# Acyl-CoA thioesterase (PA3130) in Pseudomonas aeruginosa

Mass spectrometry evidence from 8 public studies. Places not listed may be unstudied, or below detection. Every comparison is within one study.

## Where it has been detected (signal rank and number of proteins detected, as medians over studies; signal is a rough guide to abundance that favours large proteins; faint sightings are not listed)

* cultured cells (Pseudomonas aeruginosa with Pseudomonas phage phiKZ): no. 1200 of 2700 (1 study)
* cultured cells: no. 1500 of 3800 (4 studies, 1400 to 2900)
* cultured cells (Pseudomonas aeruginosa with Pseudomonas phage WCHPA-P1): no. 1800 of 3400 (1 study)

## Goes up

* oxaborole-resistant mutant 5 vs wild type [Pseudomonas aeruginosa cultured in LB medium to early stationary phase]: 2.1-fold (n=4)
* oxaborole-resistant mutant 7 vs wild type [Pseudomonas aeruginosa cultured in LB medium to early stationary phase]: 1.9-fold (n=4)
* oxaborole-resistant mutant 10 vs wild type [Pseudomonas aeruginosa cultured in LB medium to early stationary phase]: 1.5-fold (n=4)
* oxaborole-resistant mutant 11 vs wild type [Pseudomonas aeruginosa cultured in LB medium to early stationary phase]: 1.8-fold (n=4)

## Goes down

* carbenicillin (4 h) vs untreated 4 h control [Pseudomonas aeruginosa clinical isolate LESB58 grown in cation-adjusted Mueller-Hinton broth]: 1.9-fold (n=4)
* piperacillin (4 h) vs untreated 4 h control [Pseudomonas aeruginosa clinical isolate LESB58 grown in cation-adjusted Mueller-Hinton broth]: 1.9-fold (n=4)